Succinate-semialdehyde dehydrogenase (ALDH5A1) in Felis catus [A0ABI7ZDB1]

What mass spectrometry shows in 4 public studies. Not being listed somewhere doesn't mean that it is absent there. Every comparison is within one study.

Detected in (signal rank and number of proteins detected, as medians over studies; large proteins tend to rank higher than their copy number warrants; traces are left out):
- brain | rank 190 of 1300 (1 study)
- renal cortex | rank 290 of 2600 (1 study)
- renal medulla | rank 390 of 2400 (1 study)
- heart | rank 230 of 530 (1 study)
- oocytes | rank 1300 of 3200 (1 study)